## Venom proteome of the forest cobra (Naja melanoleuca)

Venom pooled from several forest cobras, the only Boulengerina-subgenus species in this survey, was digested and measured by label-free LC-MS/MS without fractionation. Identifications rely on a database of all snake proteins, so names often refer to homologues from other species. Forest cobra bites are associated with neurotoxic symptoms.

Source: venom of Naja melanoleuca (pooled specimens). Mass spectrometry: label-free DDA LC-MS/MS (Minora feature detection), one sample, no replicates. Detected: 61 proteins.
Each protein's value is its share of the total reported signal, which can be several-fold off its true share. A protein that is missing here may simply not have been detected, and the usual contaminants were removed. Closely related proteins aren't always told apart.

id	protein name	amount (%)
P00600	Acidic phospholipase A2 DE-II	25
P0DQQ2	Long neurotoxin Tx-NM3-1	15
P01448	Cytotoxin 1	12
P01456	Cytotoxin 1	8.8
P01474	Cytotoxin homolog 2	8.1
P01454	Cytotoxin 9	6.5
P01400	Weak toxin S4C11	4.5
P01424	Short neurotoxin 1	3.5
P00986	Kunitz-type serine protease inhibitor 2	3.2
P01431	Short neurotoxin 1	2
P01388	Long neurotoxin 2	1.4
A0A8C6Y1Y2	ShKT domain-containing protein	0.88
P01458	Cytotoxin 3	0.84
P0DL15	Cysteine-rich venom protein annuliferin-b	0.72
P01415	Weak toxin CM-2	0.7
P00601	Acidic phospholipase A2 DE-III	0.55
Q92084	Neutral phospholipase A2 muscarinic inhibitor	0.54
P61899	Venom nerve growth factor	0.5
Q7T1K6	Cysteine-rich venom protein natrin-1	0.44
Q5YF89	Venom nerve growth factor 2	0.39
Q9PVK7	Zinc metalloproteinase-disintegrin-like cobrin	0.38
Q6T179	Acidic phospholipase A2 4	0.34
Q91132	Cobra venom factor	0.29
P82885	Thaicobrin	0.24
P60774	Short neurotoxin 1	0.18
P0DQQ1	Long neurotoxin Tx-NM2	0.17
P00599	Basic phospholipase A2 1	0.16
A0A8C6V9N4	L-amino-acid oxidase	0.14
A0A2D0TC04	Venom phosphodiesterase	0.1
A0A2I4HXH5	Snake venom 5'-nucleotidase	0.073
A0A8C6XIZ9	Uncharacterized protein	0.067
Q9W717	Neurotoxin-like protein NTL2	0.066
A0A8C6X9A7	Endonuclease domain-containing 1 protein	0.059
Q10749	Snake venom metalloproteinase-disintegrin-like mocarhagin	0.035
D5LMJ3	Zinc metalloproteinase-disintegrin-like atrase-A	0.026
TNFRSF11B	TNF receptor superfamily member 11b	0.026
P83345	Cytotoxin sagitoxin	0.018
P01451	Cytotoxin 1	0.017
ACHE	Acetylcholinesterase (Cartwright blood group)	0.015
A0A8C6YFU2	C-type lectin domain-containing protein	0.014
IGF1	Insulin like growth factor 1	0.014
A0A8C6XIQ9	Uncharacterized protein	0.01
A0A8C7DVT3	5'-nucleotidase	0.0098
D3TTC1	Zinc metalloproteinase-disintegrin-like kaouthiagin-like	0.0083
CBLIF	Cobalamin binding intrinsic factor	0.0082
A0A8C7E4H5	Complement C3	0.008
A0A8C7DXB0	Complement C3	0.0073
P60589	Nawaprin	0.0068
PLAT	Plasminogen activator, tissue type	0.0063
A0A8C7E4F1	Uncharacterized protein	0.0037
P01423	Short neurotoxin 2	0.0032
DNASE2	Deoxyribonuclease 2, lysosomal	0.0028
A0A8C6V8Q9	L-amino-acid oxidase	0.0021
A0A8C7E0P1	phospholipase A2	0.0015
PLBD1	Phospholipase B domain containing 1	0.00097
VEGFA	Vascular endothelial growth factor A	0.0004
A0A8C6X343	UPAR/Ly6 domain-containing protein	0.00035
A0A8C6VSX0	Ig-like domain-containing protein	0.00018
P01391	Alpha-cobratoxin	0.00017
A0A8C6X8U0	Albumin domain-containing protein	0.00011
P86540	Cytotoxin 8	0.000069

An acidic phospholipase A2 homologue is the single most abundant protein, and a long neurotoxin ranks second, ahead of the cytotoxins. This mix of phospholipase A2, long and short neurotoxins and cytotoxins sets the forest cobra apart from both spitting and Uraeus cobras.